== Caenorhabditis elegans Minor capsid protein (CELE_F53F4.13) ==

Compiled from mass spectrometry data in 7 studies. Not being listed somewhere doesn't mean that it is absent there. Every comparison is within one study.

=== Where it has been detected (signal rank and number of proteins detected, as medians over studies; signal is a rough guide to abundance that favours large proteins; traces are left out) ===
whole body — no. 3000 of 5100 (3 studies, 1800 to 3200)
young adult — no. 3400 of 4900 (1 study)

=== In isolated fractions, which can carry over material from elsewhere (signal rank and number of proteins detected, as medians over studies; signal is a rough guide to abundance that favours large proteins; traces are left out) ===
whole-animal lysate, soluble fraction — no. 980 of 4000 (1 study)

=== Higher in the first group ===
UV-B (60 mJ/cm2, 6 h) vs mock treatment [whole L1 larvae of Caenorhabditis elegans (wild type N2)]: 2.2x (n=5)
UV-B (60 mJ/cm2, 6 h) vs mock treatment [whole L1 larvae of Caenorhabditis elegans lin-52(n771) mutants]: 2x (n=5)

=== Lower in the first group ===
cisplatin (300 ug/ml, 6 h) vs untreated, in sek-1 mutants [1-day-old adult Caenorhabditis elegans sek-1 mutant worms]: 1.8x (n=4)